**At2g26680 Expressed protein, Arabidopsis thaliana**

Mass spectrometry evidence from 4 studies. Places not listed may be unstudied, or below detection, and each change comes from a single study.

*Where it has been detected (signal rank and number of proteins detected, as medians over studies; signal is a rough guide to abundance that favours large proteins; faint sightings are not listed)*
• whole plant; #6100 of 10000 (1 study)

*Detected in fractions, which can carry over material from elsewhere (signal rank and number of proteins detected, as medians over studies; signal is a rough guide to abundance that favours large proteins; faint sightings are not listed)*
• seed, monosomes; #1600 of 5900 (1 study)

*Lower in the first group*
• imbibed (48 h) vs after-ripened seeds, monosomal fraction — seeds of Arabidopsis thaliana accession Cvi-0 — 4.4-fold (n=3)

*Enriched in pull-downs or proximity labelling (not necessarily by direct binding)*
• SPL-GFP anti-GFP pull-down vs input — anti-GFP pull-downs from nuclear extracts of induced inflorescences of Arabidopsis thaliana pSPL:SPL-GFP pAP1:AP1-GR ap1 cal plants at 9 days after induction vs nuclear extracts of induced inflorescences of Arabidopsis thaliana pSPL:SPL-GFP pAP1:AP1-GR ap1 cal plants at 9 days after induction — 3.7-fold (n=4)
• TurboID-ROP6 pull-down vs TurboID-YFP alone, both IAA-treated — streptavidin pull-downs from 7-day-old Arabidopsis thaliana seedlings expressing TurboID-Venus-ROP6 vs streptavidin pull-downs from 7-day-old Arabidopsis thaliana seedlings expressing TurboID-YFP — 2.9-fold (n=3)